Ubiquitin-like domain-containing CTD phosphatase 1 (UBLCP1) in Bos taurus

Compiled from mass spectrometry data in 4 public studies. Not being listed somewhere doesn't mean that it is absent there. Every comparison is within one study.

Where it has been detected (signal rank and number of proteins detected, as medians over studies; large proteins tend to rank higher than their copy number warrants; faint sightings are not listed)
submandibular gland — no. 1000 of 3100 (1 study)
myoblasts — no. 2000 of 4800 (1 study)
granulosa cells — no. 2100 of 4100 (1 study)
kidney — no. 3200 of 5200 (1 study)